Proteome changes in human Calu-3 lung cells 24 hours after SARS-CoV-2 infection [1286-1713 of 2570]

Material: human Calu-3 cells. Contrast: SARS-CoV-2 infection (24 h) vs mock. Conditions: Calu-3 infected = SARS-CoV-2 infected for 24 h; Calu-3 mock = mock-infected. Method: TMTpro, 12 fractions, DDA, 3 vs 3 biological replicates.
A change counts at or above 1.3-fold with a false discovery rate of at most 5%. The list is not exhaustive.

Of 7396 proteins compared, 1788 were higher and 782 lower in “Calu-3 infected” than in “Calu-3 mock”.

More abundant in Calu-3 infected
Symbol	Name	Fold change	Replicates agreeing
COPG2	Coatomer subunit gamma-2	1.6-fold	3/3
TEP1	Telomerase protein component 1	1.6-fold	3/3
VAT1	Synaptic vesicle membrane protein VAT-1 homolog	1.6-fold	3/3
SMAP1	Stromal membrane-associated protein 1	1.6-fold	3/3
RPIA	Ribose-5-phosphate isomerase	1.6-fold	3/3
DNAJC9	DnaJ homolog subfamily C member 9	1.6-fold	3/3
GSDMA	Gasdermin-A	1.6-fold	3/3
CTPS1	CTP synthase 1	1.6-fold	3/3
EIF2A	Eukaryotic translation initiation factor 2A	1.6-fold	3/3
SH3GL1	Endophilin-A2	1.6-fold	3/3
AFAP1	Actin filament-associated protein 1	1.6-fold	3/3
RELCH	RAB11-binding protein RELCH	1.6-fold	3/3
MX2	Interferon-induced GTP-binding protein Mx2	1.6-fold	3/3
RAD23B	UV excision repair protein RAD23 homolog B	1.6-fold	3/3
KBTBD2	Kelch repeat and BTB domain-containing protein 2	1.6-fold	3/3
DDAH2	Putative hydrolase DDAH2	1.6-fold	3/3
KIF5B	Kinesin-1 heavy chain	1.6-fold	3/3
PSMB7	Proteasome subunit beta type-7	1.6-fold	3/3
GOT1	Aspartate aminotransferase, cytoplasmic	1.6-fold	3/3
MICAL1	[F-actin]-monooxygenase MICAL1	1.6-fold	3/3
XPO7	Exportin-7	1.6-fold	3/3
OTUB1	Ubiquitin thioesterase OTUB1	1.6-fold	3/3
RWDD4	RWD domain-containing protein 4	1.6-fold	3/3
IKBKG	NF-kappa-B essential modulator	1.6-fold	3/3
STAT5B	Signal transducer and activator of transcription 5B	1.6-fold	3/3
FBXL8	F-box/LRR-repeat protein 8	1.6-fold	3/3
ENOSF1	Mitochondrial enolase superfamily member 1	1.6-fold	3/3
ADSS2	Adenylosuccinate synthetase isozyme 2	1.6-fold	3/3
UBE2Q1	Ubiquitin-conjugating enzyme E2 Q1	1.6-fold	3/3
AFG2A	ATPase family gene 2 protein homolog A	1.6-fold	3/3
CAD	Multifunctional protein CAD	1.6-fold	3/3
PM20D2	Xaa-Arg dipeptidase	1.6-fold	3/3
PTPN11	Tyrosine-protein phosphatase non-receptor type 11	1.6-fold	3/3
IARS1	Isoleucine--tRNA ligase, cytoplasmic	1.6-fold	3/3
KIF2B	Kinesin-like protein KIF2B	1.6-fold	3/3
RELB	Transcription factor RelB	1.6-fold	3/3
SULT1A4	Sulfotransferase 1A4	1.6-fold	3/3
PDCD2L	Programmed cell death protein 2-like	1.6-fold	3/3
DYNC1I2	Cytoplasmic dynein 1 intermediate chain 2	1.6-fold	3/3
NIT2	Omega-amidase NIT2	1.6-fold	3/3
TBC1D17	TBC1 domain family member 17	1.6-fold	3/3
HEBP2	Heme-binding protein 2	1.6-fold	3/3
EDC3	Enhancer of mRNA-decapping protein 3	1.6-fold	3/3
PSMD5	26S proteasome non-ATPase regulatory subunit 5	1.6-fold	3/3
SBDS	Ribosome maturation protein SBDS	1.6-fold	3/3
ATXN3	Ataxin-3	1.6-fold	3/3
ASB9	Ankyrin repeat and SOCS box protein 9	1.6-fold	3/3
PGM2	Phosphopentomutase	1.6-fold	3/3
ALDH16A1	Aldehyde dehydrogenase family 16 member A1	1.6-fold	3/3
NMD3	60S ribosomal export protein NMD3	1.6-fold	3/3
S100A11	Protein S100-A11	1.6-fold	3/3
PKP1	Plakophilin-1	1.6-fold	3/3
AP1B1	AP-1 complex subunit beta-1	1.6-fold	3/3
PTGR1	Prostaglandin reductase 1	1.6-fold	3/3
WNK2	Serine/threonine-protein kinase WNK2	1.6-fold	3/3
IMPDH1	Inosine-5'-monophosphate dehydrogenase 1	1.6-fold	3/3
OSBP	Oxysterol-binding protein 1	1.6-fold	3/3
UBA5	Ubiquitin-like modifier-activating enzyme 5	1.6-fold	3/3
LRRC20	Leucine-rich repeat-containing protein 20	1.6-fold	3/3
ILKAP	Integrin-linked kinase-associated serine/threonine phosphatase 2C	1.6-fold	3/3
MOCS2	Molybdopterin synthase catalytic subunit	1.6-fold	3/3
BID	BH3-interacting domain death agonist	1.6-fold	3/3
UBE2R2	Ubiquitin-conjugating enzyme E2 R2	1.6-fold	3/3
GLRX3	Glutaredoxin-3	1.6-fold	3/3
CARHSP1	Calcium-regulated heat-stable protein 1	1.6-fold	3/3
PRMT5	Protein arginine N-methyltransferase 5	1.6-fold	3/3
PICK1	PRKCA-binding protein	1.6-fold	3/3
SNUPN	Snurportin-1	1.6-fold	3/3
SZRD1	SUZ RNA-binding domain-containing	1.6-fold	3/3
PALMD	Palmdelphin	1.6-fold	3/3
PDLIM5	PDZ and LIM domain protein 5	1.6-fold	3/3
BCCIP	BRCA2 and CDKN1A-interacting protein	1.6-fold	3/3
ACO1	Cytoplasmic aconitate hydratase	1.6-fold	3/3
RSU1	Ras suppressor protein 1	1.6-fold	3/3
COPG1	Coatomer subunit gamma-1	1.6-fold	3/3
SNX12	Sorting nexin-12	1.6-fold	3/3
SLK	STE20-like serine/threonine-protein kinase	1.6-fold	3/3
UBA6	Ubiquitin-like modifier-activating enzyme 6	1.6-fold	3/3
TXLNA	Alpha-taxilin	1.6-fold	3/3
PANK4	4'-phosphopantetheine phosphatase	1.6-fold	3/3
FN3KRP	Ketosamine-3-kinase	1.6-fold	3/3
PLA2G4A	Cytosolic phospholipase A2	1.6-fold	3/3
HOOK3	Protein Hook homolog 3	1.6-fold	3/3
CTPS2	CTP synthase 2	1.6-fold	3/3
NFKB1	Nuclear factor NF-kappa-B p105 subunit	1.6-fold	3/3
HSPBP1	Hsp70-binding protein 1	1.6-fold	3/3
DRG2	Developmentally-regulated GTP-binding protein 2	1.6-fold	3/3
USP15	Ubiquitin carboxyl-terminal hydrolase 15	1.6-fold	3/3
MAPK13	Mitogen-activated protein kinase 13	1.6-fold	3/3
SEPTIN11	Septin-11	1.6-fold	3/3
PPP2R1A	Serine/threonine-protein phosphatase 2A 65 kDa regulatory subunit A alpha isoform	1.6-fold	3/3
SH3RF1	E3 ubiquitin-protein ligase SH3RF1	1.6-fold	3/3
COPZ1	Coatomer subunit zeta-1	1.6-fold	3/3
PSMA3	Proteasome subunit alpha type-3	1.6-fold	3/3
DUSP12	Dual specificity protein phosphatase 12	1.6-fold	3/3
EML3	Echinoderm microtubule-associated protein-like 3	1.6-fold	3/3
MRTFB	Myocardin-related transcription factor B	1.6-fold	3/3
PMVK	Phosphomevalonate kinase	1.6-fold	3/3
FEN1	Flap endonuclease 1	1.6-fold	3/3
NAT1	Arylamine N-acetyltransferase 1	1.6-fold	3/3
SEPTIN8	Septin-8	1.6-fold	3/3
GSDMD	Gasdermin-D	1.6-fold	3/3
HDAC6	Protein deacetylase HDAC6	1.6-fold	3/3
IMPA1	Inositol monophosphatase 1	1.6-fold	3/3
LSM5	U6 snRNA-associated Sm-like protein LSm5	1.6-fold	3/3
TBC1D24	TBC1 domain family member 24	1.6-fold	3/3
HECTD3	E3 ubiquitin-protein ligase HECTD3	1.6-fold	3/3
CAPNS1	Calpain small subunit 1	1.6-fold	3/3
NTMT1	N-terminal Xaa-Pro-Lys N-methyltransferase 1	1.6-fold	3/3
SMG8	Nonsense-mediated mRNA decay factor SMG8	1.6-fold	3/3
LRRFIP1	Leucine-rich repeat flightless-interacting protein 1	1.6-fold	3/3
ARHGEF17	Rho guanine nucleotide exchange factor 17	1.6-fold	3/3
HAUS4	HAUS augmin-like complex subunit 4	1.6-fold	3/3
ARFIP2	Arfaptin-2	1.6-fold	3/3
L3HYPDH	Trans-3-hydroxy-L-proline dehydratase	1.6-fold	3/3
DTNBP1	Dysbindin	1.6-fold	3/3
ARMT1	Damage-control phosphatase ARMT1	1.6-fold	3/3
ABR	Active breakpoint cluster region-related protein	1.6-fold	3/3
SARS1	Serine--tRNA ligase, cytoplasmic	1.6-fold	3/3
VPS26A	Vacuolar protein sorting-associated protein 26A	1.6-fold	3/3
BCR	Breakpoint cluster region protein	1.6-fold	3/3
CLUH	Clustered mitochondria protein homolog	1.6-fold	3/3
ERI3	ERI1 exoribonuclease 3	1.6-fold	3/3
ZNG1B	Zinc-regulated GTPase metalloprotein activator 1B	1.6-fold	3/3
PDE1C	Dual specificity calcium/calmodulin-dependent 3',5'-cyclic nucleotide phosphodiesterase 1C	1.6-fold	3/3
PIK3R1	Phosphatidylinositol 3-kinase regulatory subunit alpha	1.6-fold	3/3
PSMF1	Proteasome inhibitor PI31 subunit	1.6-fold	3/3
HSPH1	Heat shock protein 105 kDa	1.6-fold	3/3
AMDHD2	N-acetylglucosamine-6-phosphate deacetylase	1.6-fold	3/3
BLOC1S4	Biogenesis of lysosome-related organelles complex 1 subunit 4	1.6-fold	3/3
GCA	Grancalcin	1.6-fold	3/3
SNX1	Sorting nexin-1	1.6-fold	3/3
THADA	tRNA (32-2'-O)-methyltransferase regulator THADA	1.6-fold	3/3
TBK1	Serine/threonine-protein kinase TBK1	1.6-fold	3/3
KIF3B	Kinesin-like protein KIF3B	1.6-fold	3/3
REL	Proto-oncogene c-Rel	1.6-fold	3/3
ZYX	Zyxin	1.6-fold	3/3
DSTN	Destrin	1.6-fold	3/3
UAP1	UDP-N-acetylhexosamine pyrophosphorylase	1.6-fold	3/3
AIP	AH receptor-interacting protein	1.6-fold	3/3
PSMD8	26S proteasome non-ATPase regulatory subunit 8	1.6-fold	3/3
OSBPL9	Oxysterol-binding protein-related protein 9	1.6-fold	3/3
NAP1L4	Nucleosome assembly protein 1-like 4	1.6-fold	3/3
FTSJ1	tRNA (cytidine(32)/guanosine(34)-2'-O)-methyltransferase	1.6-fold	3/3
CRADD	Death domain-containing protein CRADD	1.6-fold	3/3
SCGB2A1	Mammaglobin-B	1.6-fold	3/3
ARIH2	E3 ubiquitin-protein ligase ARIH2	1.6-fold	3/3
ACOT7	Cytosolic acyl coenzyme A thioester hydrolase	1.6-fold	3/3
EXOC7	Exocyst complex component 7	1.6-fold	3/3
BRSK2	Serine/threonine-protein kinase BRSK2	1.6-fold	3/3
DCP1A	mRNA-decapping enzyme 1A	1.6-fold	3/3
PCNP	PEST proteolytic signal-containing nuclear protein	1.6-fold	3/3
PDXK	Pyridoxal kinase	1.6-fold	3/3
NMT1	Glycylpeptide N-tetradecanoyltransferase 1	1.6-fold	3/3
CBFB	Core-binding factor subunit beta	1.6-fold	3/3
ALDOC	Fructose-bisphosphate aldolase C	1.6-fold	3/3
CBS	Cystathionine beta-synthase-like protein	1.6-fold	3/3
NEDD4L	E3 ubiquitin-protein ligase NEDD4-like	1.6-fold	3/3
FNTA	Protein farnesyltransferase/geranylgeranyltransferase type-1 subunit alpha	1.6-fold	3/3
DIAPH1	Protein diaphanous homolog 1	1.6-fold	3/3
DUSP3	Dual specificity protein phosphatase 3	1.6-fold	3/3
PRUNE1	Exopolyphosphatase PRUNE1	1.6-fold	3/3
FAM114A1	Protein NOXP20	1.6-fold	3/3
LCP1	Plastin-2	1.6-fold	3/3
NPLOC4	Nuclear protein localization protein 4 homolog	1.6-fold	3/3
AP1S2	AP-1 complex subunit sigma-2	1.6-fold	3/3
PHKB	Phosphorylase b kinase regulatory subunit beta	1.6-fold	3/3
DR1	Protein Dr1	1.6-fold	3/3
GNL1	Guanine nucleotide-binding protein-like 1	1.6-fold	3/3
SARG	Specifically androgen-regulated gene protein	1.6-fold	3/3
ENO2	Gamma-enolase	1.6-fold	3/3
NUDT16	U8 snoRNA-decapping enzyme	1.6-fold	3/3
IKBKB	Inhibitor of nuclear factor kappa-B kinase subunit beta	1.6-fold	3/3
PLAA	Phospholipase A-2-activating protein	1.6-fold	3/3
FARSB	Phenylalanine--tRNA ligase beta subunit	1.6-fold	3/3
KTI12	Protein KTI12 homolog	1.6-fold	3/3
PSMA7	Proteasome subunit alpha type-7	1.5-fold	3/3
PPM1G	Protein phosphatase 1G	1.5-fold	3/3
AIMP1	Aminoacyl tRNA synthase complex-interacting multifunctional protein 1	1.5-fold	3/3
PSMB8	Proteasome subunit beta type-8	1.5-fold	3/3
MSTO1	Protein misato homolog 1	1.5-fold	3/3
LRBA	Lipopolysaccharide-responsive and beige-like anchor protein	1.5-fold	3/3
TJP2	Tight junction protein 2	1.5-fold	3/3
CRLF3	Cytokine receptor-like factor 3	1.5-fold	3/3
RARS1	Arginine--tRNA ligase, cytoplasmic	1.5-fold	3/3
CNN2	Calponin-2	1.5-fold	3/3
NDOR1	NADPH-dependent diflavin oxidoreductase 1	1.5-fold	3/3
ATG7	Ubiquitin-like modifier-activating enzyme ATG7	1.5-fold	3/3
PSMG2	Proteasome assembly chaperone 2	1.5-fold	3/3
TIGAR	Fructose-2,6-bisphosphatase TIGAR	1.5-fold	3/3
EIF3M	Eukaryotic translation initiation factor 3 subunit M	1.5-fold	3/3
NEDD1	Protein NEDD1	1.5-fold	3/3
VPS4B	Vacuolar protein sorting-associated protein 4B	1.5-fold	3/3
RUFY1	RUN and FYVE domain-containing protein 1	1.5-fold	3/3
EIF2B4	Translation initiation factor eIF2B subunit delta	1.5-fold	3/3
DNM1	Dynamin-1	1.5-fold	3/3
FPGT	Fucose-1-phosphate guanylyltransferase	1.5-fold	3/3
PFAS	Phosphoribosylformylglycinamidine synthase	1.5-fold	3/3
ACSS2	Acetyl-coenzyme A synthetase, cytoplasmic	1.5-fold	3/3
PRKCD	Protein kinase C delta type	1.5-fold	3/3
TSNAX	Translin-associated protein X	1.5-fold	3/3
PDLIM7	PDZ and LIM domain protein 7	1.5-fold	3/3
ELP1	Elongator complex protein 1	1.5-fold	3/3
GRIPAP1	GRIP1-associated protein 1	1.5-fold	3/3
ARHGAP35	Rho GTPase-activating protein 35	1.5-fold	3/3
TPD52L2	Tumor protein D54	1.5-fold	3/3
AMPD2	AMP deaminase 2	1.5-fold	3/3
OSGEP	tRNA N6-adenosine threonylcarbamoyltransferase	1.5-fold	3/3
UBAC1	Ubiquitin-associated domain-containing protein 1	1.5-fold	3/3
TP53RK	EKC/KEOPS complex subunit TP53RK	1.5-fold	3/3
PGGT1B	Geranylgeranyl transferase type-1 subunit beta	1.5-fold	3/3
PSMD2	26S proteasome non-ATPase regulatory subunit 2	1.5-fold	3/3
NUBP2	Cytosolic Fe-S cluster assembly factor NUBP2	1.5-fold	3/3
IDI1	Isopentenyl-diphosphate Delta-isomerase 1	1.5-fold	3/3
UBE2O	(E3-independent) E2 ubiquitin-conjugating enzyme	1.5-fold	3/3
NUDT5	ADP-sugar pyrophosphatase	1.5-fold	3/3
ARF6	ADP-ribosylation factor 6	1.5-fold	3/3
UBA3	NEDD8-activating enzyme E1 catalytic subunit	1.5-fold	3/3
OARD1	ADP-ribose glycohydrolase OARD1	1.5-fold	3/3
STK38	Serine/threonine-protein kinase 38	1.5-fold	3/3
LZTFL1	Leucine zipper transcription factor-like protein 1	1.5-fold	3/3
AIMP2	Aminoacyl tRNA synthase complex-interacting multifunctional protein 2	1.5-fold	3/3
RDX	Radixin	1.5-fold	3/3
MAPK8	Mitogen-activated protein kinase 8	1.5-fold	3/3
CHMP1A	Charged multivesicular body protein 1a	1.5-fold	3/3
TPRKB	EKC/KEOPS complex subunit TPRKB	1.5-fold	3/3
PATL1	Protein PAT1 homolog 1	1.5-fold	3/3
KIFBP	KIF-binding protein	1.5-fold	3/3
UBA2	SUMO-activating enzyme subunit 2	1.5-fold	3/3
PPME1	Protein phosphatase methylesterase 1	1.5-fold	3/3
NAA15	N-alpha-acetyltransferase 15, NatA auxiliary subunit	1.5-fold	3/3
TBC1D15	TBC1 domain family member 15	1.5-fold	3/3
SPG11	Spatacsin	1.5-fold	3/3
NUDT4B	Diphosphoinositol polyphosphate phosphohydrolase NUDT4B	1.5-fold	3/3
GPX4	Phospholipid hydroperoxide glutathione peroxidase GPX4	1.5-fold	3/3
PSMA4	Proteasome subunit alpha type-4	1.5-fold	3/3
SEPTIN10	Septin-10	1.5-fold	3/3
PRKAG1	5'-AMP-activated protein kinase subunit gamma-1	1.5-fold	3/3
ZFAND2B	AN1-type zinc finger protein 2B	1.5-fold	3/3
SEC31A	Protein transport protein Sec31A	1.5-fold	3/3
DARS1	Aspartate--tRNA ligase, cytoplasmic	1.5-fold	3/3
FBXL18	F-box/LRR-repeat protein 18	1.5-fold	3/3
GMPS	GMP synthase [glutamine-hydrolyzing]	1.5-fold	3/3
NEK9	Serine/threonine-protein kinase Nek9	1.5-fold	3/3
UBL4A	Ubiquitin-like protein 4A	1.5-fold	3/3
MTMR6	Phosphatidylinositol-3,5-bisphosphate 3-phosphatase MTMR6	1.5-fold	3/3
NUDT1	Oxidized purine nucleoside triphosphate hydrolase	1.5-fold	3/3
HEATR5B	HEAT repeat-containing protein 5B	1.5-fold	3/3
KLC1	Kinesin light chain 1	1.5-fold	3/3
TP53I3	Quinone oxidoreductase PIG3	1.5-fold	3/3
CAMSAP1	Calmodulin-regulated spectrin-associated protein 1	1.5-fold	3/3
RABGGTA	Geranylgeranyl transferase type-2 subunit alpha	1.5-fold	3/3
ATG4B	Cysteine protease ATG4B	1.5-fold	3/3
WDR77	Methylosome protein WDR77	1.5-fold	3/3
IFIT5	Interferon-induced protein with tetratricopeptide repeats 5	1.5-fold	3/3
GLTP	Glycolipid transfer protein	1.5-fold	3/3
SMG9	Nonsense-mediated mRNA decay factor SMG9	1.5-fold	3/3
CNBP	CCHC-type zinc finger nucleic acid binding protein	1.5-fold	3/3
RELA	Transcription factor p65	1.5-fold	3/3
ARFGEF2	Brefeldin A-inhibited guanine nucleotide-exchange protein 2	1.5-fold	3/3
SNX5	Sorting nexin-5	1.5-fold	3/3
PARK7	Parkinson disease protein 7	1.5-fold	3/3
HSPA4L	Heat shock 70 kDa protein 4L	1.5-fold	3/3
LRRC40	Leucine-rich repeat-containing protein 40	1.5-fold	3/3
EHD1	EH domain-containing protein 1	1.5-fold	3/3
TRIM25	E3 ubiquitin/ISG15 ligase TRIM25	1.5-fold	3/3
LCMT1	Leucine carboxyl methyltransferase 1	1.5-fold	3/3
PFDN5	Prefoldin subunit 5	1.5-fold	3/3
SGTB	Small glutamine-rich tetratricopeptide repeat-containing protein beta	1.5-fold	3/3
NT5C2	Cytosolic purine 5'-nucleotidase	1.5-fold	3/3
GARS1	Glycine--tRNA ligase	1.5-fold	3/3
MAP1S	Microtubule-associated protein 1S	1.5-fold	3/3
DENND10	DENN domain-containing protein 10	1.5-fold	3/3
AKT3	RAC-gamma serine/threonine-protein kinase	1.5-fold	3/3
PLPBP	Pyridoxal phosphate homeostasis protein	1.5-fold	3/3
PRKAA1	5'-AMP-activated protein kinase catalytic subunit alpha-1	1.5-fold	3/3
KIF13B	Kinesin-like protein KIF13B	1.5-fold	3/3
ARHGEF35	Rho guanine nucleotide exchange factor 35	1.5-fold	3/3
UFM1	Ubiquitin-fold modifier 1	1.5-fold	3/3
NAA50	N-alpha-acetyltransferase 50	1.5-fold	3/3
NAA25	N-alpha-acetyltransferase 25, NatB auxiliary subunit	1.5-fold	3/3
HMBS	Porphobilinogen deaminase	1.5-fold	3/3
AKT1S1	Proline-rich AKT1 substrate 1	1.5-fold	3/3
PHPT1	14 kDa phosphohistidine phosphatase	1.5-fold	3/3
PSMD13	26S proteasome non-ATPase regulatory subunit 13	1.5-fold	3/3
RALGAPA2	Ral GTPase-activating protein subunit alpha-2	1.5-fold	3/3
BAG5	BAG family molecular chaperone regulator 5	1.5-fold	3/3
MALT1	Mucosa-associated lymphoid tissue lymphoma translocation protein 1	1.5-fold	3/3

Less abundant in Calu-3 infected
Gene	Protein	Fold change	Replicates agreeing
CLCN7	H(+)/Cl(-) exchange transporter 7	1.3-fold	3/3
SFMBT1	Scm-like with four MBT domains protein 1	1.3-fold	3/3
NOTCH2	Neurogenic locus notch homolog protein 2	1.3-fold	3/3
PCM1	Pericentriolar material 1 protein	1.3-fold	3/3
LRP5	Low-density lipoprotein receptor-related protein 5	1.3-fold	3/3
NET1	Neuroepithelial cell-transforming gene 1 protein	1.3-fold	3/3
ACOX1	Peroxisomal acyl-coenzyme A oxidase 1	1.3-fold	3/3
COX15	Heme A synthase COX15	1.3-fold	3/3
RAB5C	Ras-related protein Rab-5C	1.3-fold	3/3
AKAP17A	A-kinase anchor protein 17A	1.3-fold	3/3
HNRNPC	Heterogeneous nuclear ribonucleoproteins C1/C2	1.3-fold	3/3
EPHA2	Ephrin type-A receptor 2	1.3-fold	3/3
MRPL41	Large ribosomal subunit protein mL41	1.3-fold	3/3
IMP3	U3 small nucleolar ribonucleoprotein protein IMP3	1.3-fold	3/3
TEX264	Testis-expressed protein 264	1.3-fold	3/3
NDUFA2	NADH dehydrogenase [ubiquinone] 1 alpha subcomplex subunit 2	1.3-fold	3/3
PINX1	PIN2/TERF1-interacting telomerase inhibitor 1	1.3-fold	3/3
INF2	Inverted formin-2	1.3-fold	3/3
MRPL28	Large ribosomal subunit protein bL28m	1.3-fold	3/3
MMUT	Methylmalonyl-CoA mutase, mitochondrial	1.3-fold	3/3
PRC1	Protein regulator of cytokinesis 1	1.3-fold	3/3
RRP8	Ribosomal RNA-processing protein 8	1.3-fold	3/3
CDK5RAP1	Mitochondrial tRNA methylthiotransferase CDK5RAP1	1.3-fold	3/3
NDUFA4	Cytochrome c oxidase subunit NDUFA4	1.3-fold	3/3
NDUFV1	NADH dehydrogenase [ubiquinone] flavoprotein 1, mitochondrial	1.3-fold	3/3
KIF20A	Kinesin-like protein KIF20A	1.3-fold	3/3
RSPRY1	RING finger and SPRY domain-containing protein 1	1.3-fold	3/3
SUDS3	Sin3 histone deacetylase corepressor complex component SDS3	1.3-fold	3/3
PCLAF	PCNA-associated factor	1.3-fold	3/3
H3C1	Histone H3.1	1.3-fold	3/3
SEC11C	Signal peptidase complex catalytic subunit SEC11C	1.3-fold	3/3
SEC11A	Signal peptidase complex catalytic subunit SEC11A	1.3-fold	3/3
ARMC10	Armadillo repeat-containing protein 10	1.3-fold	3/3
GORASP1	Golgi reassembly-stacking protein 1	1.3-fold	3/3
ZNF644	Zinc finger protein 644	1.3-fold	3/3
WFS1	Wolframin	1.3-fold	3/3
LRIF1	Ligand-dependent nuclear receptor-interacting factor 1	1.3-fold	3/3
SPCS2	Signal peptidase complex subunit 2	1.3-fold	3/3
CXADR	Coxsackievirus and adenovirus receptor	1.3-fold	3/3
VTI1B	Vesicle transport through interaction with t-SNAREs homolog 1B	1.3-fold	3/3
OMA1	Metalloendopeptidase OMA1, mitochondrial	1.3-fold	3/3
KIF22	Kinesin-like protein KIF22	1.3-fold	3/3
TYW1	S-adenosyl-L-methionine-dependent tRNA 4-demethylwyosine synthase TYW1	1.3-fold	3/3
SUN1	SUN domain-containing protein 1	1.3-fold	3/3
MELTF	Melanotransferrin	1.3-fold	3/3
MIGA1	Mitoguardin 1	1.3-fold	3/3
TSKU	Tsukushi	1.3-fold	3/3
FADS2	Acyl-CoA 6-desaturase	1.3-fold	3/3
GALNT4	Polypeptide N-acetylgalactosaminyltransferase 4	1.3-fold	3/3
COA1	Cytochrome c oxidase assembly factor 1 homolog	1.3-fold	3/3
SMARCA2	SWI/SNF-related matrix-associated actin-dependent regulator of chromatin subfamily A member 2	1.3-fold	3/3
PDK2	[Pyruvate dehydrogenase (acetyl-transferring)] kinase isozyme 2, mitochondrial	1.3-fold	3/3
MYRF	Myelin regulatory factor	1.3-fold	3/3
MSL1	Male-specific lethal 1 homolog	1.3-fold	3/3
VEZT	Vezatin	1.3-fold	3/3
GALNT6	Polypeptide N-acetylgalactosaminyltransferase 6	1.3-fold	3/3
COCH	Cochlin	1.3-fold	3/3
HNRNPA2B1	Heterogeneous nuclear ribonucleoproteins A2/B1	1.3-fold	3/3
ABCB11	Bile salt export pump	1.3-fold	3/3
FZD6	Frizzled-6	1.3-fold	3/3
PHF14	PHD finger protein 14	1.3-fold	3/3
ABHD17B	Alpha/beta hydrolase domain-containing protein 17B	1.3-fold	3/3
RALY	RNA-binding protein Raly	1.3-fold	3/3
RHOF	Rho-related GTP-binding protein RhoF	1.3-fold	3/3
NR2F2	COUP transcription factor 2	1.3-fold	3/3
NEMP1	Nuclear envelope integral membrane protein 1	1.3-fold	3/3
LACTB	Serine beta-lactamase-like protein LACTB, mitochondrial	1.3-fold	3/3
ZNF512B	Zinc finger protein 512B	1.3-fold	3/3
MICAL2	[F-actin]-monooxygenase MICAL2	1.3-fold	3/3
LONP2	Lon protease homolog 2, peroxisomal	1.3-fold	3/3
HM13	Signal peptide peptidase	1.3-fold	3/3
CD44	CD44 antigen	1.3-fold	3/3
METTL9	Protein-L-histidine N-pros-methyltransferase	1.3-fold	3/3
B4GALT1	Beta-1,4-galactosyltransferase 1	1.3-fold	3/3
MAFF	Transcription factor MafF	1.3-fold	3/3
MRPL48	Large ribosomal subunit protein mL48	1.3-fold	3/3
AGR2	Anterior gradient protein 2 homolog	1.3-fold	3/3
ENPP4	Bis(5'-adenosyl)-triphosphatase ENPP4	1.3-fold	3/3
PLXNA3	Plexin-A3	1.3-fold	3/3
NGDN	Neuroguidin	1.3-fold	3/3
NDUFS6	NADH dehydrogenase [ubiquinone] iron-sulfur protein 6, mitochondrial	1.3-fold	3/3
PNN	Pinin	1.3-fold	3/3
ATP2A2	Sarcoplasmic/endoplasmic reticulum calcium ATPase 2	1.3-fold	3/3
PIGN	GPI ethanolamine phosphate transferase 1	1.3-fold	3/3
FAM177A1	Protein FAM177A1	1.3-fold	3/3
MRPS23	Small ribosomal subunit protein mS23	1.3-fold	3/3
ZBTB33	Transcriptional regulator Kaiso	1.3-fold	3/3
LMAN1	Protein ERGIC-53	1.3-fold	3/3
PLAAT3	Phospholipase A and acyltransferase 3	1.3-fold	3/3
ATP2C1	Calcium-transporting ATPase type 2C member 1	1.3-fold	3/3
HSD17B8	(3R)-3-hydroxyacyl-CoA dehydrogenase	1.3-fold	3/3
TSPAN13	Tetraspanin-13	1.3-fold	3/3
RSL1D1	Ribosomal L1 domain-containing protein 1	1.3-fold	3/3
ZDHHC13	Palmitoyltransferase ZDHHC13	1.3-fold	3/3
LRPAP1	Alpha-2-macroglobulin receptor-associated protein	1.3-fold	3/3
MRPS6	Small ribosomal subunit protein bS6m	1.3-fold	3/3
LYZ	Lysozyme C	1.3-fold	3/3
BMPR2	Bone morphogenetic protein receptor type-2	1.3-fold	3/3
RRP7A	Ribosomal RNA-processing protein 7 homolog A	1.3-fold	3/3
RBM42	RNA-binding protein 42	1.3-fold	3/3
CTSC	Dipeptidyl peptidase 1	1.3-fold	3/3
PPHLN1	Periphilin-1	1.3-fold	3/3
TPM1	Tropomyosin alpha-1 chain	1.3-fold	3/3
FZD7	Frizzled-7	1.3-fold	3/3
FKBP9	Peptidyl-prolyl cis-trans isomerase FKBP9	1.3-fold	3/3
SNX11	Sorting nexin-11	1.3-fold	3/3
MRPL11	Large ribosomal subunit protein uL11m	1.3-fold	3/3
TFDP2	Transcription factor Dp-2	1.3-fold	3/3
CMC1	COX assembly mitochondrial protein homolog	1.3-fold	3/3
CLCN3	H(+)/Cl(-) exchange transporter 3	1.3-fold	3/3
RBM19	Probable RNA-binding protein 19	1.3-fold	3/3
VRK2	Serine/threonine-protein kinase VRK2	1.3-fold	3/3
DAPK1	Death-associated protein kinase 1	1.3-fold	3/3
GINM1	Glycoprotein integral membrane protein 1	1.3-fold	3/3
RRS1	Ribosome biogenesis regulatory protein homolog	1.3-fold	3/3
DDX24	ATP-dependent RNA helicase DDX24	1.3-fold	3/3
MAFK	Transcription factor MafK	1.3-fold	3/3
SELENOK	Selenoprotein K	1.3-fold	3/3
SLC31A1	High affinity copper uptake protein 1	1.3-fold	3/3
NDUFV2	NADH dehydrogenase [ubiquinone] flavoprotein 2, mitochondrial	1.3-fold	3/3
MRPL55	Large ribosomal subunit protein mL55	1.3-fold	3/3
RAB2B	Ras-related protein Rab-2B	1.3-fold	3/3
CHST14	Carbohydrate sulfotransferase 14	1.3-fold	3/3
JAG1	Protein jagged-1	1.3-fold	3/3
H2AC20	Histone H2A type 2-C	1.3-fold	3/3
BRCA2	Breast cancer type 2 susceptibility protein	1.3-fold	3/3
RBMX2	RNA-binding motif protein, X-linked 2	1.3-fold	3/3
APOO	MICOS complex subunit MIC26	1.3-fold	3/3
NDUFC2	NADH dehydrogenase [ubiquinone] 1 subunit C2	1.3-fold	3/3
CDIPT	CDP-diacylglycerol--inositol 3-phosphatidyltransferase	1.3-fold	3/3
DHDDS	Dehydrodolichyl diphosphate synthase complex subunit DHDDS	1.3-fold	3/3
ZFR	Zinc finger RNA-binding protein	1.3-fold	3/3
DDX21	Nucleolar RNA helicase 2	1.3-fold	3/3
NDUFA12	NADH dehydrogenase [ubiquinone] 1 alpha subcomplex subunit 12	1.3-fold	3/3
NUCB1	Nucleobindin-1	1.3-fold	3/3
RHBDD2	Rhomboid domain-containing protein 2	1.3-fold	3/3
TEAD1	Transcriptional enhancer factor TEF-1	1.3-fold	3/3
KDM5A	Lysine-specific demethylase 5A	1.3-fold	3/3
SCARB2	Lysosome membrane protein 2	1.3-fold	3/3
ATP5ME	ATP synthase F(0) complex subunit e, mitochondrial	1.3-fold	3/3